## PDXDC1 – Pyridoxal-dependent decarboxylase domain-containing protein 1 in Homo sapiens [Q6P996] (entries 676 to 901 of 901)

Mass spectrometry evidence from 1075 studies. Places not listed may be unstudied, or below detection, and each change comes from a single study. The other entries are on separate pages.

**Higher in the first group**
• EBV infection (4 days) vs uninfected — primary B cells isolated from human peripheral blood and cultured — 2x (n=3)
• EBV infection (7 days) vs uninfected — primary B cells isolated from human peripheral blood and cultured — 2.1x (n=3)
• EBV infection (14 days) vs uninfected — primary B cells isolated from human peripheral blood and cultured — 2.4x (n=3)
• EBV infection (28 days) vs uninfected — primary B cells isolated from human peripheral blood and cultured — 2.2x (n=3)
• triple-negative breast tumor vs matched adjacent non-tumor tissue — surgically resected breast tissue from patients with triple-negative breast cancer — 3.5x (n=9)
• BT-549 triple-negative breast cancer cells vs non-tumorigenic MCF-10A cells — human BT-549 breast cancer cells vs human MCF-10A breast epithelial cells — 1.8x (n=9)
• 3D culture vs 2D culture — human C3A hepatocellular carcinoma cells — 1.5x (n=3)
• SARS-CoV-2 infection (24 h) vs mock — human Calu-3 cells — 1.4x (n=3)
• differentiated cells vs stem cells — differentiated epithelial cells of human colon organoids grown in vitro vs stem cells of human colon organoids grown in vitro — 1.5x (n=3)
• influenza A virus infection vs mock — human cultured cells — 1.5x (n=3)
• FBL knockdown vs scrambled control, 96 h — cultured human cells — 1.3x (n=3)
• 1 uM niclosamide vs DMSO — human foreskin fibroblasts (HFF) — 2.2x (n=3, technical repeats)
• MG132 vs untreated, in wild type — mitochondria isolated from human HEK293 cells — 2.6x (n=3)
• 14 days on 2D polystyrene vs day 0 — CD34-positive hematopoietic stem cells from mobilized peripheral blood of healthy donors, expanded in vitro — 1.8x (n=4)
• 14 days on 3D PDMS scaffolds vs day 0 — CD34-positive hematopoietic stem cells from mobilized peripheral blood of healthy donors, expanded in vitro — 2x (n=4)
• day 12 of hepatogenic differentiation vs day 0 undifferentiated — human induced pluripotent stem cells undergoing hepatogenic differentiation — 2.4x (n=4)
• day 12 of HC3X differentiation vs day 0 undifferentiated — human induced pluripotent stem cells undergoing hepatogenic differentiation — 2.2x (n=4)
• narciclasine (24 h) vs DMSO — human HMC3 microglial cells — 1.6x (n=3)
• Torin2 (24 h) vs DMSO — human HMC3 microglial cells — 1.6x (n=3)
• 25 µM mitragynine (24 h) vs DMSO vehicle — human HT-29 colorectal adenocarcinoma cells — 2.1x (n=5)
• 50 µM mitragynine (24 h) vs DMSO vehicle — human HT-29 colorectal adenocarcinoma cells — 2.7x (n=5)
• DMAG-17 (3 days) vs untreated — proliferative early-passage human IMR90 lung fibroblasts — 1.6x (n=3)
• induced hepatocytes vs iPSCs, both control — induced hepatocytes differentiated from human iPSCs in culture vs human induced pluripotent stem cells — 3.4x (n=5)
• day 17 of differentiation vs day 0 — human induced pluripotent stem cells differentiated into keratinocytes in culture — 1.8x (n=5)
• day 11 of differentiation vs day 0 iPSCs — human Ff-I01 iPSCs differentiated into hepatocyte-like cells in 2D culture — 1.8x (n=3)
• day 13 of differentiation vs day 0 iPSCs — human Ff-I01 iPSCs differentiated into hepatocyte-like cells in 2D culture — 3.5x (n=3)
• day 17 of differentiation vs day 0 iPSCs — human Ff-I01 iPSCs differentiated into hepatocyte-like cells in 2D culture — 9.2x (n=2)
• day 21 of differentiation vs day 0 iPSCs — human Ff-I01 iPSCs differentiated into hepatocyte-like cells in 2D culture — 6.3x (n=3)
• basal-out suspension culture vs Matrigel culture, both in differentiation medium for 6 days — human jejunal enteroids derived from adult stem cells — 1.9x (n=4)
• ATP6V1E1 knockdown vs non-targeting control — lysosomes isolated by Lyso-IP from human K562 CRISPRi cells (total lysosomal extract) — 2.4x (n=3)
• LIN28A overexpression vs empty vector — human K562 cells stably transduced with a lentiviral vector — 1.4x (n=3)
• LNCaP prostate cancer cells vs benign RWPE-1 cells, both in MEM — human LNCaP prostate cancer cells vs human RWPE-1 benign prostate epithelial cells — 2.7x (n=3)
• 10 nM R1881 vs ethanol vehicle — human LNCaP cells grown in charcoal-stripped serum medium — 1.6x (n=3)
• lung tumor vs normal tumor-adjacent tissue — lung tissue of non-small cell lung cancer patients — 1.5x (n=25)
• M1 macrophages vs monocytes — monocyte-derived myeloid cells from healthy human blood donors vs monocytes from healthy human blood donors — 2.5x (n=3)
• M2 macrophages vs monocytes — monocyte-derived myeloid cells from healthy human blood donors vs monocytes from healthy human blood donors — 2.4x (n=3)
• TGF-β1 (10 days) vs untreated — human MCF10A cells — 1.3x (n=2)
• co-culture with neural progenitor cells vs spheroids alone — human MCF-7 breast cancer cells FACS-sorted from 3D spheroids — 1.4x (n=4)
• palbociclib (7 days) vs DMSO, in serum-containing medium — human MDA-MB-231 breast cancer cells — 1.4x (n=2)
• palbociclib (7 days) vs DMSO, serum-free medium for the last 24 h — human MDA-MB-231 breast cancer cells — 1.5x (n=3)
• MDA-MB-231 triple-negative breast cancer cells vs non-tumorigenic MCF-10A cells — human MDA-MB-231 breast cancer cells vs human MCF-10A breast epithelial cells — 1.9x (n=9)
• CAF-induced MDSC vs immature dendritic cells — monocyte-derived myeloid cells from healthy human blood donors — 2x (n=3)
• CDS2 knockout vs control sgRNA — human NCI-H2030 lung cancer cells — 1.6x (n=4)
• doxycycline-induced CDS2 knockout vs DMSO vehicle — human OMM2.5 uveal melanoma cells expressing Cas9 with a doxycycline-inducible CDS2 sgRNA — 1.3x (n=3)
• JWJ-01-306 (5 days) vs DMSO — human pancreatic ductal adenocarcinoma cells — 2.8x (n=3)
• sotorasib plus JWJ-01-306 vs sotorasib alone (5 days) — human pancreatic ductal adenocarcinoma cells — 2.2x (n=3)
• day 59 duct-like organoids vs day 13 pancreatic progenitors — pancreatic cells differentiated in vitro from human embryonic stem cell line HUES8 — 1.5x (n=3)
• 5 uM brequinar (24 h) vs DMSO — human PaTu-8902 pancreatic cancer cells — 1.4x (n=3)
• 5 uM brequinar (7 days) vs DMSO — human PaTu-8902 pancreatic cancer cells — 1.4x (n=3)
• STAU1 knockdown vs control — human RD embryonal rhabdomyosarcoma cells — 1.5x (n=3)
• palbociclib alone (enlarged) vs palbociclib plus Torin1 for 6 days — human RPE1 cells arrested in G1 with palbociclib — 1.4x (n=3)
• CDS2 knockout vs control sgRNA — human SK-MEL-2 melanoma cells — 1.5x (n=4)
• CPSF6 knockdown vs non-silencing control, both at 37 °C — human U-2 OS osteosarcoma cells — 1.5x (n=4)
• CPSF6 knockdown vs non-silencing control, both at 39 °C — human U-2 OS osteosarcoma cells — 1.7x (n=4)
• 1 nM R1881 for 28 h vs DMSO — human VCaP prostate cancer cells after 2 days in hormone-deprived medium — 1.8x (n=3)
• etoposide-resistant WERI-ETOR vs parental WERI-RB1 — human WERI-RB1 retinoblastoma cells — 2.4x (n=5)

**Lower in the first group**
• SARS-CoV-2 infection vs mock — primary human brain astrocytes cultured from healthy cortical tissue — 1.4x (n=3)
• HIV-1 and SARS-CoV-2 co-infection vs mock — primary human brain astrocytes cultured from healthy cortical tissue — 1.6x (n=3)
• 24 h after induction vs uninduced, both DMSO vehicle — chromatin fraction of human BLaER1 cells — 1.5x (n=3)
• tazemetostat vs DMSO, wild-type HIV-1 infection — human CD4+ T cells infected in vitro with wild-type HIV-1 — 1.6x (n=6)
• day 25 vs day 0 of differentiation — human cerebral organoids derived from stem cells — 1.7x (n=4)
• day 43 vs day 0 of differentiation — human cerebral organoids derived from stem cells — 1.7x (n=4)
• day 70 vs day 0 of differentiation — human cerebral organoids derived from stem cells — 1.6x (n=4)
• day 120 vs day 0 of differentiation — human cerebral organoids derived from stem cells — 1.4x (n=4)
• cortical organoids (IDMA medium) vs undifferentiated iPSCs — 10-week cortical organoids differentiated from human induced pluripotent stem cells vs human induced pluripotent stem cells (UCLiOO017-A-1 line) — 2.5x (n=3)
• cortical organoids (BrainPhys medium) vs undifferentiated iPSCs — 10-week cortical organoids differentiated from human induced pluripotent stem cells vs human induced pluripotent stem cells (UCLiOO017-A-1 line) — 3.8x (n=3)
• p62 knockdown vs control shRNA — cultured human cancer cells carrying mutant p53 R273H — 1.6x (n=2)
• 60 days of differentiation vs undifferentiated stem cells — human neocortex-derived neuroepithelial stem cell cultures — 3.4x (n=3)
• 90 days of differentiation vs undifferentiated stem cells — human neocortex-derived neuroepithelial stem cell cultures — 2.6x (n=3)
• 120 days of differentiation vs undifferentiated stem cells — human neocortex-derived neuroepithelial stem cell cultures — 2.7x (n=2)
• embryoid bodies vs iPSCs — embryoid bodies differentiated from human hi12 iPSCs vs human hi12 induced pluripotent stem cells — 1.3x (n=3)
• embryoid body differentiation vs undifferentiated stem cells — embryoid bodies differentiated from human H9 embryonic stem cells vs human H9 embryonic stem cells — 1.5x (n=3)
• orthochromatic stage vs polychromatophilic stage — FACS-sorted erythroid cells from in vitro differentiation of human CD34+ hematopoietic stem and progenitor cells — 1.8x (n=4)
• gefitinib-resistant HCC827/GR vs parental HCC827 — human HCC827 lung adenocarcinoma cells — 2.2x (n=3)
• MRPS27 knockout vs wild type — human HEK293 cells — 1.6x (n=4)
• MRPS31 knockout vs wild type — human HEK293 cells — 1.8x (n=4)
• hypoxia (1% O2, 1 week) vs normoxia (21% O2) — human HEK293 wild-type cells — 1.9x (n=3)
• PNPLA3-I148M vs wild-type PNPLA3 — human Hep3B hepatoma cells with endogenous PNPLA3 (HiBiT-tagged) — 1.3x (n=8)
• HNF4A DNA-binding domain deletion vs wild type, at day 9 — hepatic progenitor cells (day 9 of differentiation) derived from human embryonic stem cells — 3.2x (n=4)
• Ngn2-induced neurons (18 days) vs hiPSCs — human hiPSC-derived Ngn2-induced neurons vs human hiPSCs — 2.2x (n=2)
• day 4 vs day 0 of neuronal differentiation — H9 human embryonic stem cells differentiating into induced neurons by NGN2 induction — 2.2x (n=2)
• day 6 vs day 0 of neuronal differentiation — H9 human embryonic stem cells differentiating into induced neurons by NGN2 induction — 2.8x (n=2)
• day 8 vs day 0 of neuronal differentiation — H9 human embryonic stem cells differentiating into induced neurons by NGN2 induction — 3x (n=2)
• day 10 vs day 0 of neuronal differentiation — H9 human embryonic stem cells differentiating into induced neurons by NGN2 induction — 3.1x (n=2); this study has 2 more such comparisons
• 9 days of differentiation vs undifferentiated iPSCs — human iPSC-derived NGN2-induced glial-free excitatory neurons (igNeurons) differentiated from iPSCs — 1.7x (n=3)
• day 40 neurons vs undifferentiated iPSCs — human iPSC-derived NGN2-induced glial-free excitatory neurons (igNeurons) differentiated from iPSCs — 1.9x (n=3)
• ATG12 knockout vs wild type — human H9 embryonic stem cell-derived induced neurons at day 20 of differentiation — 1.4x (n=4)
• day 14 of neuronal induction vs undifferentiated iPSCs — human iPSC-derived cells carrying doxycycline-inducible NGN2, cultured feeder-free — 1.5x (n=3)
• day 60 vs day 5 of maturation, wild type — human iPSC-derived cardiomyocytes — 2.9x (n=3)
• passage 0 vs day 17 of differentiation — human induced pluripotent stem cells differentiated into keratinocytes in culture — 1.7x (n=5)
• day 3 of neuronal differentiation vs undifferentiated iPSCs — human KOLF2.1J iPSCs differentiated into neurons in culture — 2.3x (n=5)
• day 7 of neuronal differentiation vs undifferentiated iPSCs — human KOLF2.1J iPSCs differentiated into neurons in culture — 2.6x (n=5)
• day 10 of neuronal differentiation vs undifferentiated iPSCs — human KOLF2.1J iPSCs differentiated into neurons in culture — 2.6x (n=5)
• day 14 of neuronal differentiation vs undifferentiated iPSCs — human KOLF2.1J iPSCs differentiated into neurons in culture — 2.7x (n=5); this study has 2 more such comparisons
• day 5 vs day 0 of doxycycline-induced NGN3 differentiation — human NGN3-inducible iPSC-derived neurons (NGN3m line) differentiated in culture — 1.6x (n=3)
• chronic BRAF-inhibitor resistant vs parental, both DMSO-treated — human K029A melanoma cells — 3.4x (n=3)
• differentiation day 1 (24 h) vs proliferating myoblasts (day -1) — immortalized human KM155C25 skeletal muscle satellite cells — 1.4x (n=3)
• differentiation day 2 (48 h) vs proliferating myoblasts (day -1) — immortalized human KM155C25 skeletal muscle satellite cells — 1.3x (n=3)
• lymphocyte-rich hepatocellular carcinoma vs adjacent normal tissue — formalin-fixed paraffin-embedded liver tissue from patients with hepatocellular carcinoma — 1.5x (n=13)
• squamous cell carcinoma vs adenocarcinoma — early-stage non-small cell lung cancer tumours — 1.4x (n=32)
• squamous cell carcinoma vs adenocarcinoma — primary non-small cell lung tumours from patients — 2.4x (n=24)
• 100 nM crenolanib vs DMSO control — human MOLM-14 acute myeloid leukemia cells — 1.5x (n=3)
• pancreatoblastoma vs normal — formalin-fixed paraffin-embedded pancreas tissue from people — 4.1x (n=9)
• compound T (48 h) vs DMSO — human PC3 cells — 1.9x (n=3)
• 4 days vs 0 min of differentiation — human pluripotent stem cells differentiating into cerebral organoids — 1.3x (n=4)
• 8 days vs 0 min of differentiation — human pluripotent stem cells differentiating into cerebral organoids — 1.5x (n=4)
• BAP1 overexpression vs control, after syncytiotrophoblast differentiation — syncytiotrophoblasts differentiated in culture from human trophoblast stem cells — 1.6x (n=3)
• 32 °C vs 37 °C in CPSF6 knockdown cells — human U-2 OS osteosarcoma cells — 1.7x (n=4)
• TA shRNA knockdown vs no knockdown, both with doxycycline for 9 days — human WaGa Merkel cell carcinoma cells — 1.9x (n=3)
• TA shRNA knockdown vs wild type (10 days) — human WaGa Merkel cell carcinoma cells — 1.6x (n=3)

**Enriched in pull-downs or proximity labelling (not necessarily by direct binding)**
• FLAG-SPSB1 pull-down vs empty vector pull-down — anti-FLAG pull-downs from human 293FT cells — quantified only in SPSB1 bait (n=4)
• V5-FFAR2 pull-down vs V5-EGFP pull-down, both after IFNα — anti-V5 pull-downs from human A549 cells expressing doxycycline-induced V5-tagged proteins — quantified only in FFAR2 IFN (n=3)
• APEX2-ILK induced vs not induced — streptavidin pull-downs of BN2-labeled proteins from human cells with doxycycline-inducible APEX2-ILK — 3.7x (n=3)
• TOM20-miniTurbo BioID vs CPT1A-miniTurbo BioID control — streptavidin pull-downs of biotinylated proteins from human HCT116 cells expressing endogenous miniTurbo fusions — 2.8x (n=2)
• wild-type Sec61b pull-down vs control pull-down — Sec61b pull-downs from human HEK293 cells — 3.4x (n=2)
• wild-type Sec61b pull-down with ER stress-inducing drug vs control pull-down — Sec61b pull-downs from human HEK293 cells — 3.7x (n=2)
• Kir2.1 Δ314-315 mutant BioID vs transmembrane control BioID — BirA*-FLAG bait BioID streptavidin pull-downs from human Flp-In T-REx 293 cells — 4.6x (n=3)
• EPHB6-BirA*-FLAG pull-down vs YFP-BirA*-FLAG control — streptavidin pull-downs from human Flp-In T-REx HEK293 cells expressing BirA* fusion proteins, treated with tetracycline and biotin — 6.6x (n=3)
• FLAG-RhoA induced with doxycycline vs no doxycycline — anti-FLAG pull-downs from human HEK293 cells stably expressing Gαq with doxycycline-inducible FLAG-RhoA — 3.4x (n=3)
• HA-miniTurboID-DPP9 S730A pull-down vs cells without bait, both with thapsigargin — streptavidin pull-downs of biotinylated proteins from human HEK293 DPP9 knockout Flp-In T-REx cells — 16x (n=2)
• TurboID-TMEM192 vs cytosolic TurboID-NES, both after starvation and replenishment — streptavidin pull-downs of biotinylated proteins from human Flp-In T-REx 293 cells expressing TurboID fusions — 5x (n=3)
• TwinStrep-AMPK alpha1 pull-down vs vector control pull-down — Strep affinity pull-downs from human HEK293T cells — 4.4x (n=3)
• BirA*-LSD1 pull-down vs BirA*-NLS — streptavidin pull-downs from human HEK293T cells transiently expressing BirA* fusion proteins — quantified only in LSD1 bait (n=3)
• FAM134B BiCAP pull-down vs control vector pull-down — anti-GFP BiCAP pull-downs from human HEK293T cells co-expressing V1 and V2 constructs — 2.1x (n=3)
• FAM134B BiCAP pull-down vs control vector pull-down, both with Torin 1 — anti-GFP BiCAP pull-downs from human HEK293T cells co-expressing V1 and V2 constructs — 2.5x (n=3)
• SFB-FAM134B pull-down vs SFB-empty pull-down, both with non-targeting siRNA — pull-downs of SFB-tagged proteins from human HEK293T cells — quantified only in FAM134B NT (n=3)
• EPHA2-BirA*-FLAG BioID vs YFP-BirA*-FLAG control — streptavidin pull-downs from human HEK293 T-REx cells expressing BirA*-FLAG fusions, induced with tetracycline and treated with biotin — 34x (n=3)
• EV RNA-tagged pull-down vs control, 1 h co-incubation — RNA-binding protein pull-downs from human Jurkat T cells co-incubated with EVs from RBE cells — 2.3x (n=3)
• Kv1.3-TurboID fusion pull-down vs non-TurboID control pull-down — streptavidin pull-downs of biotinylated proteins from human Jurkat T cells — quantified only in Kv1.3-TurboID (n=3)
• APH1A-miniTurbo pull-down vs GFP-miniTurbo, both DMSO — streptavidin pull-downs of miniTurbo proximity labelling in human KBM7 cells — 4x (n=3)
• MCAM-BirA*-HA pull-down vs Lyn11-BirA*-HA pull-down — BioID streptavidin pull-downs from human melanoma cells — 5.9x (n=3)
• IFNAR1-TurboID vs Lyn11-GFP-TurboID, both with IFN-α2 for 20 min — streptavidin pull-downs of biotinylated proteins from human MRC-5/hTERT lung fibroblasts expressing TurboID fusions — quantified only in IFNAR1 20 min (n=3)
• IFNAR1-TurboID vs Lyn11-GFP-TurboID, both with IFN-α2 for 60 min — streptavidin pull-downs of biotinylated proteins from human MRC-5/hTERT lung fibroblasts expressing TurboID fusions — quantified only in IFNAR1 60 min (n=3)
• MFN2 pull-down vs IgG control pull-down, in wild-type cells — anti-MFN2 immunoprecipitations from human MShef11 embryonic stem cells vs anti-IgG control immunoprecipitations from human MShef11 embryonic stem cells — 2.6x (n=3)
• biotin-labelled surface pull-down vs no-biotin control — surface-biotinylated proteins from human NCH82 glioblastoma cells — quantified only in NCH82 biotin (n=3)
• BirA*-KRasG12V pull-down vs BirA* alone, cells on plastic dishes — streptavidin pull-downs from a human pancreatic cell line (KP4, Suit-2 or h6c7) expressing BirA* constructs — 2.1x (n=3)
• TurboID-CSN5 with biotin vs without biotin — streptavidin pull-downs from human RPMI8226 cells expressing TurboID-CSN5 — 2x (n=3)
• APEX2-LC3B pull-down vs APEX2 alone — streptavidin pull-downs from VPS37A knockout human U-2 OS cells expressing FLAG-APEX2, starved for 90 min — quantified only in APEX2-LC3B (n=3)
• biotin-labelled surface pull-down vs no-biotin control — surface-biotinylated proteins from human U-87 MG glioblastoma cells — quantified only in U87 biotin (n=3)
• Rab27a-APEX2 pull-down vs NES-APEX2 pull-down — streptavidin pull-downs of biotinylated proteins from human umbilical vein endothelial cells (HUVEC) — 7.9x (n=3)
• Rab3b-APEX2 pull-down vs NES-APEX2 pull-down — streptavidin pull-downs of biotinylated proteins from human umbilical vein endothelial cells (HUVEC) — 16x (n=3)

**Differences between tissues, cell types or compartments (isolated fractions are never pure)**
• late vs early endosomes, infected without amphotericin B — Homo sapiens A549 cells — 1.5x higher (n=3)
• immune-enriched vs tumor-enriched cellular neighborhood — archival FFPE triple-negative breast cancer tissue, laser-microdissected cellular neighborhoods — 1.6x lower (n=4)
• nucleus vs cytosol, resting cells — Homo sapiens CD4+ T cells — 4.8x lower (n=3)
• membrane/organelle fraction vs cytosol, resting cells — Homo sapiens CD4+ T cells — 2.2x lower (n=3)
• cultured fibroblasts vs cultured keratinocytes — Homo sapiens — 3.6x higher (n=5)
• fibroblasts vs embryonic stem cells — Homo sapiens — 2x lower (n=3)
• nuclear vs cytoplasmic fraction, mock-infected — Homo sapiens foreskin fibroblasts — 3.7x lower (n=3)
• microsomes vs cell lysate — human HEK293T cells expressing cleavable epitope-tagged REEP5 — 1.6x lower (n=3)
• microsomes vs cell lysate — human HEK293T cells expressing cleavable epitope-tagged SEC61b — 1.8x lower (n=3)
• hepatic stellate cells vs hepatocytes — Homo sapiens — 3.4x lower (n=3)
• HepG2 cells vs PH5CH hepatocytes — Homo sapiens — 2.3x higher (n=3)
• HT-29 cells vs iPSCs — Homo sapiens — 1.5x higher (n=3)
• HUVECs vs iPSCs — Homo sapiens — 1.8x lower (n=3)
• hiPS cells vs HEK293 cells, both carrying inducible KRAB-dCas9 — Homo sapiens — 2.2x higher (n=3)
• KURAMOCHI vs OVSAHO cells — Homo sapiens — 2.3x higher (n=6)
• KURAMOCHI vs NIHOVCAR3 cells — Homo sapiens — 2.3x higher (n=6)
• KURAMOCHI vs CAOV3 cells — Homo sapiens — 1.6x higher (n=6)
• liver sinusoidal endothelial cells vs hepatocytes — Homo sapiens — 2.8x lower (n=3)
• MCF-7 vs HEK293 cells — Homo sapiens — 4.2x higher (n=3)
• nucleus vs whole cell input — human neural stem cells — 3.4x lower (n=4)
• nucleus vs cytosol — human neural stem cells — 4.6x lower (n=4)
• hSYN1::dTomato+ neurons vs SOX2::EGFP+ progenitors at day 60 — Homo sapiens — 1.4x higher (n=3)
• hSYN1::dTomato+ neurons vs SOX2::EGFP+ progenitors at day 90 — Homo sapiens — 1.4x higher (n=3)
• PC3 vs 22RV1 cells, both vehicle controls in full medium — Homo sapiens — 2.4x lower (n=2)
• RKO cells vs iPSCs — Homo sapiens — 1.7x lower (n=3)

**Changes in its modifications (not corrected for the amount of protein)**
• S387 phosphorylation (Q6P996): 10% serum (10 min) vs untreated — human DLD-1 cells — 3.9x higher (n=4)
• S424 phosphorylation (Q6P996): copanlisib (24 h) vs vehicle control (24 h) — human pancreatic ductal adenocarcinoma cells — 2.6x higher (n=3)
• S424 phosphorylation (Q6P996): copanlisib plus subasumstat (24 h) vs vehicle control (24 h) — human pancreatic ductal adenocarcinoma cells — 2.1x higher (n=3)
• S714 phosphorylation (Q6P996): 30 min anti-IgM stimulation vs unstimulated, both with DMSO solvent — human BL-2 Burkitt lymphoma cells — 1.5x higher (n=2)
• S714 phosphorylation (Q6P996): 10% serum (10 min) vs untreated — human BT-474 cells — 2.3x higher (n=4)
• S714 phosphorylation (Q6P996): 10% serum (10 min) vs untreated — human DLD-1 cells — 3.6x higher (n=4)
• S714 phosphorylation (Q6P996): 10% serum (10 min) vs untreated — human ML-1 cells — 1.7x higher (n=4)
• S714 phosphorylation (Q6P996): cisplatin for 24 h vs untreated, V5 control cells — human OVCAR5 ovarian cancer cells — 2.5x higher (n=4)
• S714 phosphorylation (Q6P996): cisplatin for 24 h vs untreated, V5-CT45 cells — human OVCAR5 ovarian cancer cells — 2.7x higher (n=4)
• S718 phosphorylation (Q6P996): CT45 siRNA vs control siRNA, untreated — human 59M ovarian cancer cells — 2.9x higher (n=4)
• S718 phosphorylation (Q6P996): cisplatin for 24 h vs untreated, V5-CT45 cells — human OVCAR5 ovarian cancer cells — 1.5x higher (n=4)
• S718 phosphorylation (Q6P996): DYRK1B-SFB overexpression (doxycycline, 36 h) vs DYRK1B control line — human RPE1 epithelial cells — 1.5x higher (n=2)
• S721 phosphorylation (Q6P996): CT45 siRNA vs control siRNA, untreated — human 59M ovarian cancer cells — 2.8x higher (n=4)
• S721 phosphorylation (Q6P996): PIM3 overexpression vs control — human liver cancer cells — 2.9x lower (n=3)
• S721 phosphorylation (Q6P996): cisplatin for 24 h vs untreated, V5 control cells — human OVCAR5 ovarian cancer cells — 2.2x higher (n=4)
• S721 phosphorylation (Q6P996): cisplatin for 24 h vs untreated, V5-CT45 cells — human OVCAR5 ovarian cancer cells — 3.6x higher (n=4)
• S721 phosphorylation (Q6P996): vvDD-IL2 vaccinia virus infection vs mock — human PANC-1 pancreatic carcinoma cells — 1.3x higher (n=4)
• S722 phosphorylation (Q6P996): CT45 siRNA vs control siRNA, untreated — human 59M ovarian cancer cells — 2.7x higher (n=4)
• S722 phosphorylation (Q6P996): 10% serum (10 min) vs untreated — human cardiac myocytes (HCM) in culture — 1.5x higher (n=4)
• S722 phosphorylation (Q6P996): cisplatin for 24 h vs untreated, V5 control cells — human OVCAR5 ovarian cancer cells — 1.8x higher (n=4)
• S722 phosphorylation (Q6P996): cisplatin for 24 h vs untreated, V5-CT45 cells — human OVCAR5 ovarian cancer cells — 3.2x higher (n=4)
• S722 phosphorylation (Q6P996): 2 µM rosiglitazone vs solvent control — differentiated human SGBS adipocytes at day 12 — 1.9x higher (n=4)
• S722 phosphorylation (Q6P996): 4 days vs 0 min of differentiation — human pluripotent stem cells differentiating into cerebral organoids — 1.6x lower (n=4)
• S722 phosphorylation (Q6P996): 8 days vs 0 min of differentiation — human pluripotent stem cells differentiating into cerebral organoids — 1.9x lower (n=4)
• S724 phosphorylation (Q6P996): CT45 siRNA vs control siRNA, untreated — human 59M ovarian cancer cells — 2.4x higher (n=4)
• S724 phosphorylation (Q6P996): cisplatin for 24 h vs untreated, V5 control cells — human OVCAR5 ovarian cancer cells — 4.4x higher (n=4)
• S724 phosphorylation (Q6P996): cisplatin for 24 h vs untreated, V5-CT45 cells — human OVCAR5 ovarian cancer cells — quantified only in CT45 cisplatin 24h (n=4)
• S736 phosphorylation (Q6P996): differentiated adipocytes (solvent) vs preadipocytes — differentiated human SGBS adipocytes at day 12 vs human SGBS preadipocytes — 1.8x lower (n=4)
• S736 phosphorylation (Q6P996): 8 days vs 0 min of differentiation — human pluripotent stem cells differentiating into cerebral organoids — 1.4x lower (n=4)
• S757 phosphorylation (Q6P996): CT45 siRNA vs control siRNA, untreated — human 59M ovarian cancer cells — 2x higher (n=4)
• S757 phosphorylation (Q6P996): 10% serum (10 min) vs untreated — human cardiac myocytes (HCM) in culture — 3x higher (n=4)
• S757 phosphorylation (Q6P996): LB-100 (4 µM, 12 h) vs untreated — human SW-480 colorectal adenocarcinoma cells — 2.4x higher (n=4)
• S779 phosphorylation (Q6P996): 10% serum (10 min) vs untreated — human cardiac myocytes (HCM) in culture — 1.8x higher (n=4)
• S779 phosphorylation (Q6P996): 10% serum (10 min) vs untreated — human DLD-1 cells — 1.6x higher (n=4)
• S779 phosphorylation (Q6P996): monkeypox virus infection (12 h) vs mock — human foreskin fibroblast HFF-1 cells — 3x higher (n=5)
• S779 phosphorylation (Q6P996): monkeypox virus infection (24 h) vs mock — human foreskin fibroblast HFF-1 cells — 2.9x higher (n=5)
• S779 phosphorylation (Q6P996): DYRK1A(WT)-SFB overexpression vs parental — human RPE-1 retinal pigment epithelial cells — 1.8x higher (n=4)
• S779 phosphorylation (Q6P996): kinase-dead DYRK1A(K188R)-SFB vs wild-type DYRK1A-SFB overexpression — human RPE-1 retinal pigment epithelial cells — 1.8x lower (n=4)
• S779 phosphorylation (Q6P996): SCF (8 min) vs untreated — human skin-derived mast cells cultured from skin — 2x lower (n=3)
• S779 phosphorylation (Q6P996): 8 days vs 0 min of differentiation — human pluripotent stem cells differentiating into cerebral organoids — 1.4x lower (n=4)
• S786 phosphorylation (Q6P996): Salmonella infection (30 min) vs uninfected — human HCT116 cells — 4.6x higher (n=3)
• S786 phosphorylation (Q6P996): okadaic acid vs untreated — human retinal pigment epithelial cells — 1.6x higher (n=3)
• S786 phosphorylation (Q6P996): DYRK1A(WT)-SFB overexpression vs parental — human RPE-1 retinal pigment epithelial cells — 1.4x higher (n=4)
• S786 phosphorylation (Q6P996): kinase-dead DYRK1A(K188R)-SFB vs wild-type DYRK1A-SFB overexpression — human RPE-1 retinal pigment epithelial cells — 1.8x lower (n=4)
• S786 phosphorylation (Q6P996): lipid-tethered Siglec-9 glycopolypeptide vs vehicle, both with LPS for 5 min — CMAS knockout THP-1 macrophages stimulated with LPS — 1.7x higher (n=3)
• T414 phosphorylation (Q6P996): 30 min anti-IgM stimulation vs unstimulated, both with DMSO solvent — human BL-2 Burkitt lymphoma cells — 1.6x higher (n=2)
• T414 phosphorylation (Q6P996): 10% serum (10 min) vs untreated — human BT-474 cells — 1.7x higher (n=4)
• T414 phosphorylation (Q6P996): 10% serum (10 min) vs untreated — human ML-1 cells — 46x higher (n=4)
• T691 phosphorylation (Q6P996): 10% serum (10 min) vs untreated — human BT-474 cells — 2.3x higher (n=4)
• T691 phosphorylation (Q6P996): 10% serum (10 min) vs untreated — human cardiac myocytes (HCM) in culture — 5x higher (n=4)
• T691 phosphorylation (Q6P996): 10% serum (10 min) vs untreated — human DLD-1 cells — 2.3x higher (n=4)
• T691 phosphorylation (Q6P996): Salmonella infection (30 min) vs uninfected — human HCT116 cells — 1.9x higher (n=3)
• T691 phosphorylation (Q6P996): Salmonella infection (2 h) vs uninfected — human HCT116 cells — 1.7x higher (n=3)
• T691 phosphorylation (Q6P996): 10% serum (10 min) vs untreated — human ML-1 cells — 3.1x higher (n=4)
• T691 phosphorylation (Q6P996): 4 days vs 0 min of differentiation — human pluripotent stem cells differentiating into cerebral organoids — 1.6x lower (n=4)
• T691 phosphorylation (Q6P996): 8 days vs 0 min of differentiation — human pluripotent stem cells differentiating into cerebral organoids — 1.5x lower (n=4)
• T720 phosphorylation (Q6P996): vvDD-IL2 vaccinia virus infection vs mock — human PANC-1 pancreatic carcinoma cells — 1.3x higher (n=4)
• T720 phosphorylation (Q6P996): MRTX1257 (72 h) vs DMSO — human SW837 colorectal cancer cells — 1.4x higher (n=4)
• Y677 phosphorylation (Q6P996): 30 min anti-IgM stimulation vs unstimulated, both with DMSO solvent — human BL-2 Burkitt lymphoma cells — 1.7x higher (n=2)
• Y677 tyrosine phosphorylation (Q6P996): 3-IB-PP1 (15 min) vs DMSO — human TMD8 B-cell lymphoma cells expressing analog-sensitive CSK-T266G — 2x higher (n=2)